# Staphylococcus aureus SAOUHSC_01712, AHS1 domain-containing protein [Q2FXW8]

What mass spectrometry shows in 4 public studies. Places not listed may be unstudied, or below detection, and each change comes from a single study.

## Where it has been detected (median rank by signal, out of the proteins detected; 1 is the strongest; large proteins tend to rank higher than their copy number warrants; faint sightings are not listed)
cultured cells | rank 900 of 1600 (2 studies, 820 to 990)

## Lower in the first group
monensin-resistant mutant 2 vs susceptible parent strain, in Staphylococcus aureus USA300 JE2 strains grown in Mueller-Hinton broth: 1.7-fold (n=2)
monensin-resistant mutant 3 vs susceptible parent strain, in Staphylococcus aureus USA300 JE2 strains grown in Mueller-Hinton broth: 1.6-fold (n=2)
monensin-resistant mutant 4 vs susceptible parent strain, in Staphylococcus aureus USA300 JE2 strains grown in Mueller-Hinton broth: 2.3-fold (n=2)
3.13 µM I16 vs DMSO, stationary phase, in Staphylococcus aureus NCTC 8325 cultures in stationary growth phase: 2.1-fold (n=3)